Title: Bspry – B box and SPRY domain-containing protein, Mus musculus

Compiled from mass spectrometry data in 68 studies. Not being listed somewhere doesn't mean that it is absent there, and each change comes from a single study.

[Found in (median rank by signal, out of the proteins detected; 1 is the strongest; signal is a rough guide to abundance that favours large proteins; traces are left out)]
sperm — no. 730 of 4200 (3 studies, 310 to 1000)
proximal colon — no. 1100 of 5900 (1 study)
distal colon — no. 1100 of 6000 (1 study)
colon epithelium (Mus musculus with Citrobacter rodentium) — no. 1300 of 6300 (1 study)
colon (Mus musculus with Citrobacter rodentium) — no. 1100 of 4700 (1 study)
late 2-cell embryo — no. 1500 of 5200 (2 studies, 1200 to 1700)
intestinal epithelial cells — no. 1900 of 7300 (1 study)
colon epithelial cells — no. 1700 of 5800 (4 studies, 1400 to 2300)
MII oocytes — no. 1600 of 5200 (2 studies, 1500 to 1800)
cecum — no. 1500 of 4200 (1 study)
oocytes — no. 1400 of 3600 (2 studies, 830 to 2000)
late 1-cell embryo — no. 1700 of 5200 (2 studies, 1500 to 1900)
testis — no. 1700 of 4400 (6 studies, 150 to 2100)
ileum — no. 2200 of 6100 (1 study)
round spermatids — no. 2300 of 6100 (2 studies, 2000 to 2500)
morula — no. 1900 of 4300 (2 studies, 1800 to 2000)
full-grown oocytes — no. 1900 of 3800 (2 studies, 1700 to 2100)
kidney tubules — no. 2600 of 6100 (2 studies, 2600 to 2700)
large intestine — no. 3100 of 7300 (1 study)
colon — no. 3400 of 8200 (4 studies, 2300 to 4000)
mini-oocytes — no. 3000 of 6000 (1 study)
intestinal organoids — no. 2700 of 4600 (1 study)
Paneth cells — no. 2700 of 4600 (1 study)
Paneth cells (Mus musculus with Salmonella enterica) — no. 2800 of 4600 (1 study)
kidney medullary cells — no. 2700 of 4200 (1 study)
T-cell blasts — no. 2800 of 4100 (1 study)
pancreas — no. 4000 of 7400 (2 studies, 3600 to 4400)
small intestine epithelium — no. 3300 of 4900 (1 study)
LM3 cells — no. 3600 of 5800 (1 study)
kidney — no. 3800 of 5900 (8 studies, middle half 2900 to 4200)
cytotoxic T cells — no. 4000 of 6600 (1 study)
small intestine — no. 4100 of 6900 (1 study)
intestine — no. 4600 of 8000 (1 study)
lung — no. 5100 of 9700 (1 study)
thymus — no. 5300 of 8000 (1 study)
spermatogonia — no. 5100 of 7300 (1 study)
liver — no. 6900 of 11000 (1 study)

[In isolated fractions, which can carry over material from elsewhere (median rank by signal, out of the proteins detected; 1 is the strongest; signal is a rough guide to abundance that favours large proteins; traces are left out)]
T-cell blasts, exosomes — no. 780 of 3100 (1 study)
embryonic stem cells, chromatin — no. 1900 of 7900 (1 study)

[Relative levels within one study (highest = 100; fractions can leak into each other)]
kidney 100, liver 47, brain 36

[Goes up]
TLR9 ligand added vs none, in wild-type B cells stimulated with anti-IgM and anti-CD40 — splenic CD23+ B cells from mice, purified and stimulated in vitro — 1.7× (n=4)
TLR9 ligand added vs none, in Rock1 knockout B cells stimulated with anti-IgM and anti-CD40 — splenic CD23+ B cells from mice, purified and stimulated in vitro — 1.4× (n=4)
Dot1l knockout vs wild type — mouse CD8 T cells activated and expanded in culture for 8 days — 2.5× (n=4)
CD3/CD28 stimulation for 48 h vs not stimulated, Foxk1 knockout — CD8+ T cells from wild-type mice — quantified only in KO 48 h (n=4)
day 3 vs day 0 of reprogramming, wild-type — mouse embryonic fibroblasts and early iPSC colonies during reprogramming with Yamanaka factors — quantified only in WT day 3 (n=3)
4 weeks vs 1 week of age — kidney of C57BL/6J mice — 1.8× (n=10)
postnatal day 5 vs day 2 — oocytes isolated from mouse ovaries — 6.7× (n=6)
postnatal day 15 vs day 10 — oocytes isolated from mouse ovaries — 2.4× (n=6)
early pachytene vs zygotene spermatocytes — sorted male germ cells from mouse testis — 5.9× (n=3)
early diplotene vs late pachytene spermatocytes — sorted male germ cells from mouse testis — 2.1× (n=3)

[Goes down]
DSS colitis day 10 vs healthy — decellularized extracellular matrix of colon from mice — 3.1× (n=5)
wild-type C. rodentium-attached cells (6 dpi) vs uninfected — EpCAM+ colonic epithelial cells sorted from distal colon of C57BL/6 mice — 1.9× (n=3)
CRM12 C. rodentium-attached cells (6 dpi) vs uninfected — EpCAM+ colonic epithelial cells sorted from distal colon of C57BL/6 mice — 1.8× (n=3)
CYLD-deficient vs wild-type, day 4 of reprogramming — mouse embryonic fibroblasts and early iPSC colonies during reprogramming with Yamanaka factors — 1.6× (n=3)
96 h vs 0 h — mouse embryonic stem cell-derived gastruloids — quantified only in 0 h (n=3)
120 h vs 0 h — mouse embryonic stem cell-derived gastruloids — quantified only in 0 h (n=3)
differentiated enterocyte-like state (Wnt inhibition with IWP-2) vs crypt-like state (Wnt stimulation with CHIR99021) — mini-gut organoids grown from mouse Lgr5+ intestinal stem cells in Matrigel — 1.9× (n=3)
differentiated (Wnt inhibition, IWP-2) vs crypt-like (Wnt stimulation, CHIR99021) — mini-gut organoids grown in Matrigel from mouse Lgr5+ intestinal stem cells — 1.9× (n=3)
4F mini-oocytes (day 21) vs in vivo fully grown oocytes — oocyte-like cells (mini-oocytes) induced in culture from mouse embryonic stem cells vs fully grown oocytes collected from ovaries of mice — 2.7× (n=3)
8F mini-oocytes (day 21) vs in vivo fully grown oocytes — oocyte-like cells (mini-oocytes) induced in culture from mouse embryonic stem cells vs fully grown oocytes collected from ovaries of mice — 3.2× (n=3)
Tmem232 knockout vs wild type — sperm from the cauda epididymis of 8-week-old male mice — 1.8× (n=3)
Mov10l1 conditional knockout vs littermate control — testes of adult mice — 3.6× (n=5)
NHWD870 (4 mg/kg, 3 weeks) vs untreated — testis of six-week-old male C57 mice — 1.4× (n=3)

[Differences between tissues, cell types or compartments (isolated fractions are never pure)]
cTECs vs mTECs — Mus musculus — 1.7× lower (n=3)
kidney vs brain — Mus musculus — 2.7× higher (n=2)
kidney vs liver, ZT10 — Mus musculus nuclear extract — quantified only in Kidney ZT10 (n=3)
TIS vs parental cell lysate — Mus musculus T-cell blasts — 5.7× higher (n=3)
exosomes vs parental cell lysate — Mus musculus T-cell blasts — 23× higher (n=3)
TIS vs parental cell lysate — Mus musculus T-cell blasts — 18× higher (n=3)